Pre-mRNA processing factor 40 homolog A (PRPF40A) in Sus scrofa

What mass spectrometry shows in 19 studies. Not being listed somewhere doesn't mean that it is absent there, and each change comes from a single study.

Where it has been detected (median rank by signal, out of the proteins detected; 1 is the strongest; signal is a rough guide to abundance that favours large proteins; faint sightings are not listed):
- granulosa cells  no. 480 of 3700 (2 studies, 220 to 730)
- endometrium  no. 620 of 5100 (1 study)
- proximal colon  no. 520 of 3500 (1 study)
- anterior pituitary cells  no. 910 of 6400 (1 study)
- pancreatic ductal organoids  no. 1100 of 8300 (1 study)
- peripheral blood mononuclear cells  no. 720 of 2800 (1 study)
- cecum  no. 1100 of 3500 (1 study)
- pancreas  no. 1600 of 6500 (2 studies, 1400 to 1800)
- liver  no. 1800 of 5600 (1 study)
- IPEC-J2 cells (Sus scrofa with Salmonella enterica)  no. 1100 of 2100 (1 study)
- duodenum  no. 1700 of 3500 (1 study)
- IPEC-J2 cells  no. 1300 of 2000 (1 study)
- ileum  no. 1700 of 3300 (1 study)
- airway leukocytes  no. 1400 of 2400 (1 study)
- lung  no. 2300 of 6100 (1 study)
- pituitary gland  no. 2500 of 6400 (1 study)
- right atrium  no. 2400 of 5200 (1 study)
- right ventricle  no. 2600 of 5000 (1 study)
- lung  no. 2500 of 4600 (1 study)
- kidney  no. 2100 of 3300 (1 study)
- left ventricle  no. 2600 of 5000 (1 study)
- jejunum  no. 2200 of 3500 (1 study)
- distal colon  no. 2100 of 3200 (1 study)
- left atrium  no. 2700 of 5200 (1 study)
- longissimus dorsi muscle  no. 3300 of 5100 (1 study)

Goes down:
- 240 days vs 60 days of age — backfat of Ningxiang barrow pigs — 1.4-fold (n=3)
- 6 months vs 0 months old, large-body Lijiang pigs — longissimus dorsi muscle of large-body Lijiang pigs — 2.2-fold (n=3)